# Metap1d (Methionine aminopeptidase 1D, mitochondrial) in Mus musculus

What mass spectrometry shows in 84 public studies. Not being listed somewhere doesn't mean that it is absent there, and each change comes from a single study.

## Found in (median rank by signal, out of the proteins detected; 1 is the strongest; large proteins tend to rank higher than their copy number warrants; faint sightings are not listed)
- hepatoma cells [#2600 of 8600 (1 study)]
- skeletal muscle fibers [#1300 of 1800 (1 study)]
- hepatocytes [#2600 of 7100 (2 studies, 2300 to 2900)]
- cardiomyocytes [#2600 of 5800 (2 studies, 1600 to 3600)]
- late 1-cell embryo [#2500 of 5200 (2 studies, 2400 to 2600)]
- mini-oocytes [#2700 of 6000 (1 study)]
- left ventricle [#2600 of 5100 (2 studies, 2600 to 2700)]
- MII oocytes [#2700 of 5200 (2 studies, 2600 to 2800)]
- right ventricle [#2700 of 5100 (1 study)]
- immortalized bone marrow-derived macrophages [#3000 of 6300 (1 study)]
- late 2-cell embryo [#2800 of 5200 (2 studies, 2800 to 2900)]
- spleen [#3900 of 8400 (2 studies, 2100 to 5600)]
- heart [#3000 of 4900 (9 studies, middle half 2300 to 3400)]
- IMG microglial cells [#3900 of 7700 (2 studies, 2900 to 4800)]
- intestinal crypts [#2800 of 4100 (1 study)]
- B cells [#3900 of 7500 (1 study)]
- full-grown oocytes [#2900 of 4200 (1 study)]
- liver [#3700 of 6400 (29 studies, middle half 3000 to 4100)]
- kidney tubules [#3600 of 6100 (2 studies, 3300 to 3800)]
- brown adipose tissue [#3600 of 6000 (4 studies, 2800 to 5200)]
- primary hepatocytes [#3300 of 4900 (2 studies, 3200 to 3400)]
- BV-2 cells [#4000 of 7100 (2 studies, 4000 to 4100)]
- skeletal muscle [#4000 of 6600 (2 studies, 3000 to 5000)]
- spinal cord stem cell cultures [#4300 of 7700 (1 study)]
- left atrium [#3600 of 5500 (1 study)]
- kidney [#4100 of 7000 (6 studies, 3700 to 6000)]
- BMA3.1A7 cells [#3800 of 5500 (1 study)]
- round spermatids [#4400 of 7000 (1 study)]
- primary myoblasts [#4200 of 6000 (1 study)]
- stomach [#4700 of 7700 (1 study)]
- ovary [#4900 of 7900 (1 study)]
- intestinal epithelial cells [#4700 of 7300 (1 study)]
- embryonic fibroblasts [#5300 of 8500 (2 studies, 4800 to 5800)]
- fibroblasts [#5300 of 7900 (1 study)]
- Hepa 1-6 cells [#5300 of 7800 (1 study)]
- CD8+ T cells [#5300 of 7800 (2 studies, 5200 to 5500)]
- hippocampal neurons [#5500 of 8000 (1 study)]

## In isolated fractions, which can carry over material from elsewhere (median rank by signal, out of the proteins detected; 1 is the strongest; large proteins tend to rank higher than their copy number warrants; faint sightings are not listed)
- mesothelial cells, membranes [#1400 of 6000 (1 study)]

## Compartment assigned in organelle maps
- mitochondrion [liver]

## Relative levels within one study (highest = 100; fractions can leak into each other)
- right ventricle 100, left ventricle 78, left atrium 40, right atrium 28
- fractions of 4T1 cells: motile vesicles 100, blebbisomes 13, 2800 g pellet 10, large extracellular vesicles 3

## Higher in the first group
- CD3/CD28 activation for 24 h vs non-stimulated, empty vector, in primary CD4+ T cells from mice transduced with an empty vector: 2.3-fold (n=4)
- CD3/CD28 activation for 48 h vs non-stimulated, empty vector, in primary CD4+ T cells from mice transduced with an empty vector: 2.6-fold (n=4)
- CYLD-deficient vs wild-type, day 4 of reprogramming, in mouse embryonic fibroblasts and early iPSC colonies during reprogramming with Yamanaka factors: 1.5-fold (n=3)
- Ssbp1 knockout vs control, in ultrapure mitochondria isolated from hearts of 11-week-old mice: 1.8-fold (n=5)
- Ssbp1 knockout vs control, in ultrapure mitochondria isolated from hearts of 17-week-old mice: 2.2-fold (n=5)
- ethanol vs untreated, in wild-type cells, in mouse kidney medullary (KM) cells: quantified only in WT EtOH (n=3)
- DEN-induced tumor vs saline-treated liver, in mitochondria isolated from liver of adult C3H/HeJ mice: 2-fold (n=8)
- DEN-induced tumor vs nontumor tissue of DEN-treated mice, in mitochondria isolated from liver of adult C3H/HeJ mice: 2-fold (n=9)
- liver-specific Lonp1 knockout vs wild type, in liver of mice: 3-fold (n=3)
- 4F mini-oocytes (day 21) vs in vivo fully grown oocytes, in oocyte-like cells (mini-oocytes) induced in culture from mouse embryonic stem cells vs fully grown oocytes collected from ovaries of mice: 1.9-fold (n=3)
- 8F mini-oocytes (day 21) vs in vivo fully grown oocytes, in oocyte-like cells (mini-oocytes) induced in culture from mouse embryonic stem cells vs fully grown oocytes collected from ovaries of mice: 1.6-fold (n=3)
- 24 h 2D culture of primary hepatocytes vs whole liver, in primary hepatocytes isolated from liver of adult male C57BL/6NTac mice and 2D-cultured vs liver of adult male C57BL/6NTac mice: 3.6-fold (n=8)
- zygotene vs leptotene spermatocytes, in sorted male germ cells from mouse testis: 1.6-fold (n=3)
- cold (5 °C) vs thermoneutral (30 °C), 3 weeks, in subcutaneous white adipose tissue of male C57BL/6J mice: quantified only in sWAT cold (n=5)

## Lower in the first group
- Compound 27 Elovl1 inhibitor (7 days) vs vehicle, in membrane fraction of bone marrow cells from INR leukemic mice co-cultured with bone marrow endothelial cells: 2.2-fold (n=3)
- wild-type C. rodentium-attached cells (6 dpi) vs uninfected, in EpCAM+ colonic epithelial cells sorted from distal colon of C57BL/6 mice: 1.4-fold (n=3)
- Alpk3 W1538X mutant (control AAV9) vs wild type, in hearts of adult C57BL/6J mice: 1.5-fold (n=5)
- low arginine vs normal arginine medium, both with DMSO, in mouse MBEC4 brain microvascular endothelial cells: 1.6-fold (n=3)
- low arginine vs normal arginine medium, both with GCN2iB, in mouse MBEC4 brain microvascular endothelial cells: 1.6-fold (n=3)
- round spermatids vs late diplotene spermatocytes, in sorted male germ cells from mouse testis: 1.5-fold (n=3)

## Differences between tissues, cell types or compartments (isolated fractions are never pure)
- MoVes vs large EVs, in extracellular vesicles from mouse 4T1 breast cancer cells: 31-fold higher (n=3)
- left atrium vs left ventricle, in heart tissue of mice: 2-fold lower (n=3)
- right atrium vs right ventricle, in heart tissue of mice: 3.6-fold lower (n=3)